## STT3B – Dolichyl-diphosphooligosaccharide--protein glycosyltransferase subunit STT3B, Bos taurus

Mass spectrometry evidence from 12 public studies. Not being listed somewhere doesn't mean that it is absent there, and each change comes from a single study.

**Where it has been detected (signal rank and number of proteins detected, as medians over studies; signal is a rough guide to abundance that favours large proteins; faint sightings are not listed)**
- cumulus cells | rank 550 of 2100 (1 study)
- blastocyst | rank 600 of 2300 (1 study)
- myoblasts | rank 990 of 4800 (1 study)
- embryo | rank 810 of 1700 (1 study)
- kidney | rank 1500 of 5200 (1 study)
- rumen epithelium | rank 1200 of 3000 (1 study)
- 8-12 cell embryo | rank 910 of 1600 (1 study)
- MDBK cells (Bos taurus with Caprine alphaherpesvirus 1) | rank 1600 of 3100 (1 study)
- 4-6 cell embryo | rank 1200 of 1600 (1 study)
- MDBK cells | rank 1700 of 3100 (1 study)
- granulosa cells | rank 2200 of 4100 (1 study)
- arcuate nucleus | rank 2300 of 4300 (1 study)
- testis | rank 2500 of 4400 (1 study)
- anterior pituitary | rank 2400 of 3800 (1 study)